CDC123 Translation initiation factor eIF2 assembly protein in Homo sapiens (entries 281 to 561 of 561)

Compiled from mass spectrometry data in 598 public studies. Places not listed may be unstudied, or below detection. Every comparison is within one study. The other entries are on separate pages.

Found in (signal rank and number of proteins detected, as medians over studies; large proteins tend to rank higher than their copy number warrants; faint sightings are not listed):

• Capan-2 cells; no. 3200 of 4900 (1 study)
• fibroblasts; no. 3800 of 7000 (4 studies, 1800 to 4600)
• TEX cells; no. 3800 of 6800 (1 study)
• glioblastoma cells; no. 4300 of 8700 (2 studies, 3600 to 5000)
• ML-2 cells; no. 3500 of 5800 (1 study)
• OE33 cells; no. 3400 of 5500 (1 study)
• U1 cells (Homo sapiens with Human immunodeficiency virus 1); no. 3800 of 6400 (1 study)
• MEL202 R625G-DEG cells; no. 4200 of 7900 (1 study)
• LM2 cells; no. 4000 of 7400 (1 study)
• stem cell-derived islets; no. 3200 of 4700 (1 study)
• bone marrow mesenchymal stem cells; no. 4000 of 7100 (1 study)
• dermal lymphatic endothelial cells; no. 3200 of 4600 (1 study)
• LS174T cells; no. 3700 of 6000 (1 study)
• iPSC-derived astrocytes; no. 4000 of 6900 (2 studies, 3900 to 4000)
• OVCAR-8 cells; no. 3800 of 6300 (2 studies, 3500 to 4100)
• SaOS-2 cells; no. 4000 of 7000 (1 study)
• mesenchymal stem cells; no. 4000 of 6900 (2 studies, 3700 to 4200)
• bladder cancer cell lines; no. 3300 of 4900 (1 study)
• osteosarcoma cells; no. 4000 of 7100 (1 study)
• RCC4 cells; no. 3800 of 6300 (1 study)
• HPAC cells; no. 3800 of 6100 (1 study)
• MRC-5 cells (Homo sapiens with Simian adenovirus Y25 with Severe acute respiratory syndrome coronavirus 2); no. 3800 of 5900 (1 study)
• A549 cells (Homo sapiens with Human adenovirus C serotype 5); no. 3700 of 5600 (1 study)
• PSN1 cells; no. 4600 of 8900 (1 study)
• mobilized peripheral blood CD34+ cells; no. 4500 of 8300 (1 study)
• skin; no. 3600 of 5400 (1 study)
• cardiac organoids; no. 4000 of 6600 (1 study)
• LS180 cells; no. 5200 of 11000 (1 study)
• cerebral organoids; no. 4000 of 6500 (2 studies, 3400 to 4600)
• Huh7 cells (Homo sapiens with MERS coronavirus); no. 4100 of 6900 (1 study)
• mesangial cells; no. 4200 of 6800 (1 study)
• Hs 578T cells; no. 3800 of 5500 (1 study)
• HFFF-TERT fibroblasts (Homo sapiens with human cytomegalovirus); no. 4400 of 7300 (1 study)
• lung adenocarcinoma cells; no. 4400 of 7100 (2 studies, 2900 to 5900)
• patient-derived tumoroids; no. 4200 of 6600 (1 study)
• head and neck squamous cell carcinoma tumor; no. 5000 of 9200 (1 study)
• bone marrow plasma cells; no. 4000 of 5900 (1 study)
• pericytes (Homo sapiens with Human immunodeficiency virus 1 with Severe acute respiratory syndrome coronavirus 2); no. 4300 of 6500 (1 study)
• HMy2.C1R cells; no. 4700 of 7700 (1 study)
• iPSC-derived neuronal cells; no. 4700 of 7600 (1 study)
• fibroblasts (Homo sapiens with human cytomegalovirus); no. 4400 of 6600 (1 study)
• pericytes (Homo sapiens with Severe acute respiratory syndrome coronavirus 2); no. 4300 of 6500 (1 study)
• KCNR cells; no. 5000 of 8700 (1 study)
• pericytes; no. 4400 of 6500 (1 study)
• A549-hACE2 cells (Homo sapiens with Severe acute respiratory syndrome coronavirus 2); no. 4400 of 6700 (1 study)
• gastric cancer cell lines; no. 4700 of 7500 (1 study)
• A549-hACE2 cells; no. 4400 of 6700 (1 study)
• fibroblasts (Homo sapiens with Murine respirovirus); no. 4700 of 7300 (1 study)
• peripheral blood mononuclear cells; no. 4400 of 6600 (1 study)
• RC-K8 cells; no. 4900 of 7800 (1 study)
• colorectal cancer organoids; no. 4400 of 6400 (1 study)
• EBC-1 cells; no. 4600 of 7100 (1 study)
• LP-1 cells; no. 5000 of 8100 (1 study)
• retinal pigment epithelium; no. 4700 of 7100 (1 study)
• K029A cells; no. 4600 of 6600 (1 study)
• osteoblasts; no. 4800 of 7100 (1 study)
• foreskin fibroblasts; no. 4900 of 7200 (1 study)
• WM239A cells; no. 4800 of 7100 (1 study)
• MCF7 and T47D cells; no. 5000 of 7400 (1 study)
• JJN-3 cells; no. 5400 of 8400 (1 study)
• BT-20 cells; no. 5300 of 8100 (1 study)
• skin organoid epidermis; no. 4900 of 7100 (1 study)
• NCI-H929 cells; no. 5700 of 8500 (1 study)
• D283 Med cells; no. 6200 of 9600 (1 study)
• KYSE-270 cells; no. 5800 of 8300 (1 study)
• ovarian tumor; no. 6000 of 8900 (1 study)
• Merkel cell carcinoma xenograft tumor (Homo sapiens with Mus musculus); no. 7000 of 11000 (1 study)

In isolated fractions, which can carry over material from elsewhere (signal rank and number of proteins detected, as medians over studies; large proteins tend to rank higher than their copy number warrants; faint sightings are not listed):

• HEK293T cells, lysosomes; no. 720 of 2600 (1 study)
• HEK293F cells, cytosol; no. 770 of 2900 (1 study)
• HEK293 cells, cytosol; no. 880 of 3500 (1 study)
• HEK293T cells, microsomes; no. 1300 of 6400 (1 study)
• fibroblasts, cytosol; no. 1700 of 6100 (1 study)
• fibroblasts, cytosol (Homo sapiens with Murine respirovirus); no. 1700 of 5900 (1 study)
• IMR-90 cells, soluble fraction; no. 2000 of 7100 (1 study)

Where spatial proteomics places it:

• cytosol; U2OS cells, SGBS adipocytes, SGBS preadipocytes

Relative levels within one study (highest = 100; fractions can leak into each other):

• SUM149PT cells 100, CAL-51 cells 79, T47D cells 68, HCC38 cells 66, down to HCC1419 cells 28
• BT-549 cells 100, HCC2157 cells 83, MDA-MB-231 cells 73, MDA-MB-468 cells 64, down to HCC1937 cells 48
• induced pluripotent stem cells 100, embryoid bodies 64, foreskin fibroblasts 33
• embryonic stem cells 100, foreskin fibroblasts 48, embryoid bodies 40
• embryonic stem cells 100, foreskin fibroblasts 51, embryoid bodies 47
• RS4;11 cells 100, KG-1 cells 99, THP-1 cells 96, SIG-M5 cells 93, down to ML-2 cells 44
• Jurkat cells 100, A3 cells 75, TANOUE cells 67, HPB-ALL cells 59, down to TMD5 cells 28
• HEK293T cells 100, Jurkat cells 65, CAL-33 cells 33, SK-N-AS cells 33
• HEK293T cells 100, HCT116 cells 93, RPE1 cells 48, U2OS cells 45
• PLC/PRF/5 cells 100, HLF cells 65, HuH-6 cells 52, HLE cells 52, down to HepG2 cells 19
• A431 cells 100, NCI-H2030 cells 61, SK-MEL-147 cells 59, Jurkat cells 39, down to MCF7 cells 15
• SW1990 cells 100, MIA PaCa-2 cells 88, AsPC-1 cells 64, HPAC cells 42, down to Panc 10.05 cells 22
• PLC/PRF/5 cells 100, HLF cells 65, Huh-6 cells 53, HLE cells 52, down to HepG2 cells 19
• ES-2 cells 100, OVSAHO cells 94, A2780 cells 69, CaOV3 cells 41, down to KURAMOCHI cells 20
• fractions of HEK293T cells: whole 100, microsomes 71, REEP5-positive ER membrane vesicles 41
• fractions of HEK293T cells: SEC61b-positive ER membrane vesicles 100, microsomes 47, whole 44

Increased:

• NS1 G184R vs NS1 G184 virus (dsRNA-binding mutant, F103/M106 background) — human A549 cells — 1.8-fold (n=6)
• EBV infection (2 days) vs uninfected — primary B cells isolated from human peripheral blood and cultured — 3.8-fold (n=3)
• EBV infection (4 days) vs uninfected — primary B cells isolated from human peripheral blood and cultured — 2.9-fold (n=3)
• EBV infection (7 days) vs uninfected — primary B cells isolated from human peripheral blood and cultured — 2.2-fold (n=3)
• EBV infection (14 days) vs uninfected — primary B cells isolated from human peripheral blood and cultured — 2.1-fold (n=3)
• EBV infection (28 days) vs uninfected — primary B cells isolated from human peripheral blood and cultured — 1.8-fold (n=3)
• triple-negative breast tumor vs matched adjacent non-tumor tissue — surgically resected breast tissue from patients with triple-negative breast cancer — 2.2-fold (n=9)
• Torin plus CK2 inhibitor vs Torin alone — cultured human cells (FamB set) — 1.4-fold (n=4)
• conversion into adipocyte-like cells vs non-converted fibroblasts — normal human dermal fibroblasts cultured in vitro — 5.4-fold (n=6)
• auranofin vs untreated control — human HCT116 colorectal carcinoma cells — 1.7-fold (n=3)
• heat shock vs control — crude chromatin fraction of human HEK293 cells — 2.1-fold (n=3)
• heat shock followed by recovery vs control — crude chromatin fraction of human HEK293 cells — 2.1-fold (n=3)
• AAV5 triple transfection (72 h) vs mock transfection — human FreeStyle 293-F (HEK293) suspension cells — 1.8-fold (n=3)
• MG132 vs DMSO in complete medium — human HEK293T cells — 2.7-fold (n=4)
• MG132 vs DMSO in cysteine-free medium — human HEK293T cells — 2.9-fold (n=4)
• LYSET knockout vs wild type — lysosomes purified from human HEK293T cells — 1.7-fold (n=3)
• HCMV infection (48 h) vs mock, in wild-type cells — human HFF-1 foreskin fibroblasts — quantified only in WT HCMV 48h (n=4)
• elesclomol with CuCl2 vs vehicle (DMSO) — human HT-1080 fibrosarcoma cells — 1.3-fold (n=3)
• NCGC-6782 (1 µM, 24 h) vs DMSO — human HT-1080 cells — 1.6-fold (n=4)
• iPSC 201B7 vs parental dermal fibroblasts — human induced pluripotent stem cells 201B7 vs human dermal fibroblasts HDF1388 in culture — 2.8-fold (n=3)
• passage 0 vs day 17 of differentiation — human induced pluripotent stem cells differentiated into keratinocytes in culture — 1.6-fold (n=5)
• chronic BRAF-inhibitor resistant vs parental, both DMSO-treated — human K029A melanoma cells — 1.9-fold (n=3)
• pitavastatin plus GGPP vs pitavastatin alone, in BRAF-inhibitor resistant cells — human K029A melanoma cells — 1.4-fold (n=3)
• imatinib-resistant ImR vs parental K562, both drug-free — human K562 chronic myeloid leukemia cells and their imatinib-resistant derivative ImR — 1.8-fold (n=4)
• stimulation (anti-CD3/CD28, IL-12, IL-18, 18 h) vs IL-2 only — IL-2 expanded human MAIT cells isolated from blood and cultured — 2.2-fold (n=4)
• FGF2 (24 h) vs control — human MCF-7 breast cancer cells — 2.6-fold (n=3)
• FGF4 (24 h) vs control — human MCF-7 breast cancer cells — 2.2-fold (n=3)
• cisplatin-resistant vs cisplatin-sensitive — human MDA-MB-231 triple-negative breast cancer cells — 1.6-fold (n=3)
• radioresistant OE33R vs parental radiosensitive OE33P — human OE33 oesophageal adenocarcinoma cells — 1.7-fold (n=4)
• 3 nM carfilzomib (16 h) vs DMSO — human OPM2 multiple myeloma cells — 1.7-fold (n=3)
• wheldone (1 µM, 24 h) vs DMSO — human OV231 ovarian cancer cells — 1.5-fold (n=3)
• VZV infection (48 h) vs uninfected — human SK-N-BE2 neuroblastoma cells — 1.5-fold (n=12)
• VZV infection (30 h) vs uninfected — human SK-N-BE2 neuroblastoma cells — 1.5-fold (n=4)
• chronic vs acute stimulation at day 6 — in vitro stimulated primary human T cells — 2.7-fold (n=3)
• prostratin vs untreated — human U1 promonocytic cells latently infected with HIV-1 — 1.4-fold (n=3)

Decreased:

• 6 Gy irradiation (48 h) vs untreated, in PBRM1 knockout cells — human 1BR3-hTERT immortalized fibroblasts — 1.7-fold (n=2)
• 22Rv1 prostate cancer cells vs benign RWPE-1 cells, both in MEM — human 22Rv1 prostate cancer cells vs human RWPE-1 benign prostate epithelial cells — 1.7-fold (n=3)
• vemurafenib (24 h) vs untreated — human A375 melanoma cells — 1.9-fold (n=3)
• CR-1-31-B (10 nM, 36 h) vs DMSO — BRAF-inhibitor-resistant human A375R melanoma cells selected with PLX4032 — 2.1-fold (n=4)
• gefitinib (48 h) vs untreated, both with control siRNA — human A431 epidermoid carcinoma cells — 1.6-fold (n=3)
• gefitinib (48 h) vs untreated, both with BCL6 siRNA — human A431 epidermoid carcinoma cells — 1.5-fold (n=3)
• PR8 wild-type influenza A virus infection vs mock — human A549 cells — 2.3-fold (n=6)
• PR8 virus with NS1 F103/M106 infection vs mock — human A549 cells — 2.6-fold (n=6)
• A. baumannii outer membrane vesicles (100 μg/ml, 3 h) vs PBS — human A549 lung epithelial cells — 1.4-fold (n=5)
• PRDX6 knockdown vs control siRNA — human A549 lung carcinoma cells — 4.4-fold (n=3)
• tubercidin vs DMSO, SARS-CoV-2 infected — human A549-ACE2 cells — 1.6-fold (n=4)
• SARS-CoV-2 infection (24 h) vs uninfected — human A549-ACE2 cells — 1.3-fold (n=2)
• 24 h after induction vs uninduced, both DMSO vehicle — chromatin fraction of human BLaER1 cells — 1.6-fold (n=3)
• 100 µM paraquat (24 h) vs untreated — primary human brain microvascular endothelial cells expanded in culture — 1.9-fold (n=3)
• TWS119 (7 µmol/L) vs DMSO — chronically stimulated human primary CD8+ T cells expanded in culture — 1.8-fold (n=3)
• cortical organoids (IDMA medium) vs undifferentiated iPSCs — 10-week cortical organoids differentiated from human induced pluripotent stem cells vs human induced pluripotent stem cells (UCLiOO017-A-1 line) — 10-fold (n=3)
• cortical organoids (BrainPhys medium) vs undifferentiated iPSCs — 10-week cortical organoids differentiated from human induced pluripotent stem cells vs human induced pluripotent stem cells (UCLiOO017-A-1 line) — 30-fold (n=3)
• Torin plus ATR inhibitor vs Torin alone — cultured human cells (FamB set) — 1.5-fold (n=4)
• 14 days of differentiation (PBS) vs undifferentiated — human neural stem cells differentiated in culture for 14 days vs human neural stem cells in culture — 2.4-fold (n=3)
• GC7 vs untreated — human DU145 prostate cancer cells — 1.7-fold (n=3)
• embryoid bodies vs iPSCs — embryoid bodies differentiated from human hi12 iPSCs vs human hi12 induced pluripotent stem cells — 1.6-fold (n=3)
• embryoid body differentiation vs undifferentiated stem cells — embryoid bodies differentiated from human H9 embryonic stem cells vs human H9 embryonic stem cells — 2.5-fold (n=3)
• embryoid body differentiation vs undifferentiated stem cells — embryoid bodies differentiated from human HS980 embryonic stem cells vs human HS980 embryonic stem cells — 2.2-fold (n=3)
• doxycycline-induced EWSR1-FLI1 knockdown vs untreated — human EW-22 Ewing sarcoma cells with doxycycline-inducible EWSR1-FLI1 shRNA — 1.5-fold (n=3)
• TGFB1 (10 ng/mL, 48 h) vs untreated — human HCCLM3 hepatocellular carcinoma cells — 1.7-fold (n=3)
• CSC-enriched spheroids in serum-free 3D culture vs adherent parental cells in serum-containing medium — human HCT116 colorectal cancer cells — 4.5-fold (n=3)
• MRPS27 knockout vs wild type — human HEK293 cells — 4-fold (n=4)
• MRPS31 knockout vs wild type — human HEK293 cells — 4.8-fold (n=4)
• HA-tagged Orf9b expression vs mock, in TOM70 knockdown cells — human HEK293 cells grown on galactose medium — quantified only in KD mock (n=4)
• BI03058451 (1 µM, 24 h) vs DMSO — human HEK293 cells — 2.1-fold (n=3)
• cycloheximide (100 µg/ml, 24 h) vs DMSO — human HEK293 cells — 2-fold (n=3)
• CC-885 (1 µM, 24 h) vs DMSO — human HEK293 cells — 2.1-fold (n=3)
• chronic heat stress 39 °C for 1 day vs 37 °C, Hsp90α knockout — human HEK293T cells — 1.7-fold (n=3)
• chronic heat stress 39 °C for 4 days vs 37 °C, Hsp90α knockout — human HEK293T cells — 1.7-fold (n=3)
• chronic heat stress 39 °C for 1 day vs 37 °C, Hsp90β knockout — human HEK293T cells — 2.1-fold (n=3)
• chronic heat stress 39 °C for 4 days vs 37 °C, Hsp90β knockout — human HEK293T cells — 2.3-fold (n=3)
• cPDS vs untreated — human HEK293T cells — 1.7-fold (n=5)
• DMAC1 knockout vs wild type — human HEK293T cells — 2.1-fold (n=3)
• cysteine-free vs cysteine-containing medium, non-targeting siRNA — human HEK293T cells — 1.6-fold (n=3)
• venetoclax-azacitidine resistant subline vs parental — human HL-60 acute myeloid leukemia cells — 1.6-fold (n=4)
• narciclasine (24 h) vs DMSO — human HMC3 microglial cells — 2-fold (n=3)
• Torin2 (24 h) vs DMSO — human HMC3 microglial cells — 1.9-fold (n=3)
• miR-940 overexpression vs control pre-miR transfection — human HT-1080 fibrosarcoma cells — 2.2-fold (n=4)
• PHD2 and GSTP1 double knockout vs control — human HT29 colorectal cancer cells — 2.1-fold (n=3)
• ionizing radiation-induced senescence vs proliferating cells — human hTERT RPE-1 retinal pigment epithelial cells — 2.7-fold (n=4)
• induced hepatocytes vs iPSCs, both control — induced hepatocytes differentiated from human iPSCs in culture vs human induced pluripotent stem cells — quantified only in iPSC control (n=5)
• Ngn2-induced neurons (18 days) vs hiPSCs — human hiPSC-derived Ngn2-induced neurons vs human hiPSCs — 4.3-fold (n=2)
• day 1 vs day 0 of neuronal differentiation — H9 human embryonic stem cells differentiating into induced neurons by NGN2 induction — 2.1-fold (n=2)
• day 2 vs day 0 of neuronal differentiation — H9 human embryonic stem cells differentiating into induced neurons by NGN2 induction — 3.5-fold (n=2)
• day 4 vs day 0 of neuronal differentiation — H9 human embryonic stem cells differentiating into induced neurons by NGN2 induction — 4.4-fold (n=2)
• day 6 vs day 0 of neuronal differentiation — H9 human embryonic stem cells differentiating into induced neurons by NGN2 induction — 4.8-fold (n=2); this study has 3 more such comparisons
• 9 days of differentiation vs undifferentiated iPSCs — human iPSC-derived NGN2-induced glial-free excitatory neurons (igNeurons) differentiated from iPSCs — 11-fold (n=3)
• day 40 neurons vs undifferentiated iPSCs — human iPSC-derived NGN2-induced glial-free excitatory neurons (igNeurons) differentiated from iPSCs — 14-fold (n=3)
• day 7 of neuronal induction vs undifferentiated iPSCs — human iPSC-derived cells carrying doxycycline-inducible NGN2, cultured feeder-free — 3.7-fold (n=3)
• day 14 of neuronal induction vs undifferentiated iPSCs — human iPSC-derived cells carrying doxycycline-inducible NGN2, cultured feeder-free — 5.1-fold (n=3)
• day 60 vs day 5 of maturation, wild type — human iPSC-derived cardiomyocytes — 2.9-fold (n=3)
• day 17 of differentiation vs day 0 — human induced pluripotent stem cells differentiated into keratinocytes in culture — 3.6-fold (n=5)
• day 3 of neuronal differentiation vs undifferentiated iPSCs — human KOLF2.1J iPSCs differentiated into neurons in culture — 2.6-fold (n=5)
• day 7 of neuronal differentiation vs undifferentiated iPSCs — human KOLF2.1J iPSCs differentiated into neurons in culture — 5.7-fold (n=5)
• day 10 of neuronal differentiation vs undifferentiated iPSCs — human KOLF2.1J iPSCs differentiated into neurons in culture — 5.6-fold (n=5)
• day 14 of neuronal differentiation vs undifferentiated iPSCs — human KOLF2.1J iPSCs differentiated into neurons in culture — 6.3-fold (n=5); this study has 2 more such comparisons
• day 1 vs day 0 of doxycycline-induced NGN3 differentiation — human NGN3-inducible iPSC-derived neurons (NGN3m line) differentiated in culture — 2-fold (n=3)
• day 3 vs day 0 of doxycycline-induced NGN3 differentiation — human NGN3-inducible iPSC-derived neurons (NGN3m line) differentiated in culture — 3.4-fold (n=3)
• day 5 vs day 0 of doxycycline-induced NGN3 differentiation — human NGN3-inducible iPSC-derived neurons (NGN3m line) differentiated in culture — 6-fold (n=3)
• day 5 vs day 3 of doxycycline-induced NGN3 differentiation — human NGN3-inducible iPSC-derived neurons (NGN3m line) differentiated in culture — 1.7-fold (n=3)
• HSV-1 (MOI 0.1, 5 days) vs mock infection — human iPSC-derived (KOLF2.1J) neurons differentiated for 21 days — 1.5-fold (n=3)
• day 4 of differentiation vs day 0 iPSCs — human Ff-I01 iPSCs differentiated into hepatocyte-like cells in 2D culture — 2.1-fold (n=2)
• day 7 of differentiation vs day 0 iPSCs — human Ff-I01 iPSCs differentiated into hepatocyte-like cells in 2D culture — 2.3-fold (n=3)
• day 9 of differentiation vs day 0 iPSCs — human Ff-I01 iPSCs differentiated into hepatocyte-like cells in 2D culture — 3.2-fold (n=3)
• day 11 of differentiation vs day 0 iPSCs — human Ff-I01 iPSCs differentiated into hepatocyte-like cells in 2D culture — 5.1-fold (n=3); this study has 3 more such comparisons
• pitavastatin (24 h) vs DMSO, in BRAF-inhibitor resistant cells — human K029A melanoma cells — 1.7-fold (n=3)
• pitavastatin (24 h) vs DMSO, in LacZ-expressing cells — chronically BRAF-inhibitor adapted human K029A melanoma cells — 1.3-fold (n=3)
• PMA vs untreated, in SNORD127-inactivated cells — human K562 cells with SNORD127 gene inactivated — 1.7-fold (n=3)
• PMA vs untreated, in SNORD98-inactivated cells — human K562 cells with SNORD98 gene inactivated — 1.9-fold (n=4)
• imatinib vs untreated in K562 — human K562 chronic myeloid leukemia cells and their imatinib-resistant derivative ImR — 1.6-fold (n=4)
• differentiation day 1 (24 h) vs proliferating myoblasts (day -1) — immortalized human KM155C25 skeletal muscle satellite cells — 1.7-fold (n=3)
• differentiation day 2 (48 h) vs proliferating myoblasts (day -1) — immortalized human KM155C25 skeletal muscle satellite cells — 1.3-fold (n=3)
• differentiation day 3 (72 h) vs proliferating myoblasts (day -1) — immortalized human KM155C25 skeletal muscle satellite cells — 1.4-fold (n=3)
• differentiation day 4 (96 h) vs proliferating myoblasts (day -1) — immortalized human KM155C25 skeletal muscle satellite cells — 1.7-fold (n=3)
• 10 nM R1881 vs ethanol vehicle — human LNCaP cells grown in charcoal-stripped serum medium — 1.8-fold (n=3)
• compound T (48 h) vs DMSO — human LNCaP cells — 2.2-fold (n=3)
• day 15 of differentiation vs day 0, wild type — human LUHMES cells differentiated towards neurons in culture — 4.9-fold (n=3)
• TGF-β1 (10 days) vs untreated — human MCF10A cells — 1.4-fold (n=2)
• 3T3-L1A-derived extracellular vesicles (2 µg/ml, 48 h) vs untreated — human MCF-7 breast cancer cells — 1.6-fold (n=9)
• tamoxifen-resistant (TAMR) vs parental, both serum-starved and unstimulated — human MCF7 breast cancer cells — 3.2-fold (n=3)
• long-term estrogen-deprived (LTED) cells in their own estrogen-free medium vs parental cells in normal medium — human MCF7 breast cancer cells — 2.2-fold (n=3)
• long-term estrogen deprivation vs parental regular medium — human MCF7 breast cancer cells — 2.3-fold (n=3)
• fixed for 24 h (0.3) vs fresh — single human MDA cells — 1.5-fold (n=19)
• palbociclib (7 days) vs DMSO, in serum-containing medium — human MDA-MB-231 breast cancer cells — 1.9-fold (n=2)
• palbociclib (7 days) vs DMSO, serum-free medium for the last 24 h — human MDA-MB-231 breast cancer cells — 1.5-fold (n=3)
• day 2 vs day 0 of adipogenic induction, no inhibitor — human mesenchymal stem cells during induced adipogenic differentiation — 2.1-fold (n=3)
• JPH203 vs untreated — human MIA PaCa-2 pancreatic cancer cells — 1.4-fold (n=3)
• YKL-06-102 (24 h) vs DMSO — human MM.1S multiple myeloma cells — 1.4-fold (n=2)
• E14 (1 µM, 18 h) vs DMSO — human MM.1S multiple myeloma cells — 2.5-fold (n=4)
• 100 nM crenolanib vs DMSO control — human MOLM-14 acute myeloid leukemia cells — 1.7-fold (n=3)
• crenolanib plus HPI-1 combination vs DMSO control — human MOLM-14 acute myeloid leukemia cells — 1.5-fold (n=3)
• 100 nM crenolanib vs DMSO control — extracellular vesicles secreted by human MOLM-14 acute myeloid leukemia cells — 2.6-fold (n=3)
• 10 nM crenolanib plus 50 nM HPI-1 vs DMSO control — extracellular vesicles secreted by human MOLM-14 acute myeloid leukemia cells — 2.7-fold (n=3)
• differentiation time point 10 vs time point 1 — human iPSC-derived patterned motor neurons — 4.7-fold (n=2)
• ALKAL2 with lorlatinib vs ALKAL2 alone, 24 h — human NB1 neuroblastoma cells — 1.4-fold (n=2)
• IFN-γ (48 h) vs no IFN-γ, both with negative control siRNA — human NCI-H1944 lung adenocarcinoma cells — 1.3-fold (n=3)
• IFN-γ (48 h) vs no IFN-γ, both with PTP4A1 siRNA — human NCI-H1944 lung adenocarcinoma cells — 1.6-fold (n=3)
• MEK inhibitor (72 h) vs DMSO — human high-grade serous ovarian cancer cells — 1.7-fold (n=3)
• RMC-7977 (168 h) vs DMSO — human PANC-1 pancreatic cancer cells — 2.5-fold (n=3)
• 5 uM brequinar (24 h) vs DMSO — human PaTu-8902 pancreatic cancer cells — 1.4-fold (n=3)
• 500 nM brequinar (7 days) vs DMSO — human PaTu-8902 pancreatic cancer cells — 2.2-fold (n=3)
• 5 uM brequinar (7 days) vs DMSO — human PaTu-8902 pancreatic cancer cells — 2.5-fold (n=3)
• 5 uM brequinar (24 h) vs DMSO — human PaTu-8988T pancreatic cancer cells — 1.3-fold (n=3)
• compound T (48 h) vs DMSO — human PC3 cells — 2.7-fold (n=3)
• olaparib plus abiraterone (24 h) vs untreated — patient-derived organoids from metastatic prostate cancer (line B110L) — 1.6-fold (n=2)
• day 3 vs day 0 of neuronal induction, 2D culture — human ReNcell neural stem cells differentiated into neurons — 2.3-fold (n=2)
• day 8 vs day 0 of neuronal induction, 2D culture — human ReNcell neural stem cells differentiated into neurons — 1.8-fold (n=2)
• day 18 vs day 0 of neuronal induction, 2D culture — human ReNcell neural stem cells differentiated into neurons — 1.8-fold (n=2)
• KSFM vs MEM culture medium in RWPE-1 cells — human RWPE-1 benign prostate epithelial cells — 2.2-fold (n=3)
• retinoic acid in 10% FBS for 6 days vs undifferentiated — human SH-SY5Y neuroblastoma cells — 2-fold (n=3)
• retinoic acid then retinoic acid plus TPA in 10% FBS for 6 days vs undifferentiated — human SH-SY5Y neuroblastoma cells — 2.7-fold (n=3)
• retinoic acid in 3% FBS for 6 days vs undifferentiated — human SH-SY5Y neuroblastoma cells — 1.6-fold (n=3)
• retinoic acid then retinoic acid plus TPA in 3% FBS for 6 days vs undifferentiated — human SH-SY5Y neuroblastoma cells — 1.6-fold (n=3)
• 4 days vs 0 min of differentiation — human pluripotent stem cells differentiating into cerebral organoids — 1.4-fold (n=4)
• 8 days vs 0 min of differentiation — human pluripotent stem cells differentiating into cerebral organoids — 1.4-fold (n=4)
• hypoxia vs normoxia, both at pH 6.4 — human SW1222 colorectal cancer cells — 1.6-fold (n=3)
• acidic pH 6.4 vs pH 7.4, both in hypoxia — human SW1222 colorectal cancer cells — 1.7-fold (n=3)
• oxaliplatin vs untreated, both with scramble siRNA — human SW620 colorectal cancer cells — quantified only in siScramble (n=3)
• oxaliplatin vs untreated, both with OGT knockdown — human SW620 colorectal cancer cells — quantified only in siOGT (n=3)
• OPE mixture 1:20,000 vs vehicle — human THP-1 macrophages — 1.4-fold (n=3)
• PMA-differentiated M0 macrophages vs undifferentiated THP-1 monocytes — PMA-differentiated human THP-1 macrophages vs human THP-1 cells — 2.1-fold (n=3)
• 2% DMSO vs N2B27 medium without DMSO — human naive pluripotent stem cells differentiated in 2D culture toward trophectoderm — 1.9-fold
• DON vs untreated — human U937 promonocytic cells — 1.4-fold (n=3)
• DON plus prostratin vs untreated — human U937 promonocytic cells — 1.5-fold (n=3)
• reconditioning with whole blood vs decellularized — tissue-engineered human veins — 2-fold (n=15)

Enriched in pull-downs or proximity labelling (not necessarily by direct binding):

• ARNTL pull-down vs IgG, enzalutamide-resistant 42D cells — RIME pull-downs from human 42D enzalutamide-resistant prostate cancer cells — quantified only in ARNTL 42D (n=4)
• PIH1D1 BioID vs EGFP BioID, with FBS — streptavidin pull-downs of BioID-labelled proteins from human Flp-In T-REx 293 cells — 2.3-fold (n=3)
• RNPS1 C-terminal deletion-TurboID vs NLS-TurboID control — streptavidin pull-downs of biotinylated proteins from human HEK293 Flp-In T-REx cells expressing FLAG-TurboID constructs — quantified only in RNPS1 DelC (n=4)
• VPS72 antibody IP vs GFP antibody IP — native mononucleosome chromatin immunoprecipitates from human HEK293T cells — quantified only in VPS72 IP (n=2)
• ARNTL pull-down vs IgG, cells in FBS — RIME pull-downs from human LNCaP prostate cancer cells — quantified only in ARNTL FBS (n=4)
• 673A-Ald probe pull-down vs DMSO no-probe control — streptavidin pull-downs from human cells with doxycycline-induced NRAS Q61R expression after 14 days of senescence induction — quantified only in 673A-Ald probe (n=4)

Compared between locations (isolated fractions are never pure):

• nucleus vs cytosol, resting cells — Homo sapiens CD4+ T cells — 4.2-fold lower (n=3)
• membrane/organelle fraction vs cytosol, resting cells — Homo sapiens CD4+ T cells — 3-fold lower (n=3)
• fibroblasts vs iPSCs — Homo sapiens — 3-fold lower (n=3)
• foreskin fibroblasts vs H9 embryonic stem cells — Homo sapiens — 2.1-fold lower (n=3)
• foreskin fibroblasts vs HS980 embryonic stem cells — Homo sapiens — 2-fold lower (n=3)
• HCT116 vs HCT15 cells, both with BSA vehicle — Homo sapiens — 1.6-fold higher (n=6)
• nuclear fraction vs cytoplasmic fraction — Homo sapiens HEK293F cells — quantified only in cytoplasm input (n=4)
• microsomes vs cell lysate — human HEK293T cells expressing cleavable epitope-tagged REEP5 — 1.5-fold lower (n=3)
• HLE cells vs PH5CH hepatocytes — Homo sapiens — 1.8-fold higher (n=3)
• KURAMOCHI vs OVSAHO cells — Homo sapiens — 4.8-fold lower (n=6)
• KURAMOCHI vs CAOV3 cells — Homo sapiens — 2.1-fold lower (n=6)

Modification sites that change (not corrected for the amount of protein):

• K168 acetylation (O75794): HDAC2 knockout with catalytically inactive HDAC2 vs wild type — human HAP1 cells — 1.6-fold lower (n=3)
• K218 acetylation (O75794): HDAC2 knockout with catalytically inactive HDAC2 vs wild type — human HAP1 cells — 1.7-fold lower (n=3)
• K218 acetylation (O75794): HDAC3 knockout with catalytically inactive HDAC3 vs wild type — human HAP1 cells — 1.5-fold lower (n=3)
• K24 ubiquitination (GlyGly-Lys) (O75794): SARS-CoV-2 infection (24 h) vs mock — human A549-ACE2 cells — 2.5-fold lower (n=4)
• S299 phosphorylation (O75794): 10% serum (10 min) vs untreated — human cardiac myocytes (HCM) in culture — 35-fold higher (n=4)
• Y301 phosphorylation (O75794): 10% serum (10 min) vs untreated — human cardiac myocytes (HCM) in culture — 12-fold lower (n=4)
• Y301 phosphotyrosine (O75794): BTK L528W vs wild-type BTK, both DMSO-treated — human TMD8 lymphoma cells expressing BTK — 2-fold higher (n=2)
• Y301 phosphotyrosine (O75794): pirtobrutinib vs DMSO in BTK L528W cells — human TMD8 lymphoma cells expressing BTK — 1.5-fold lower (n=3)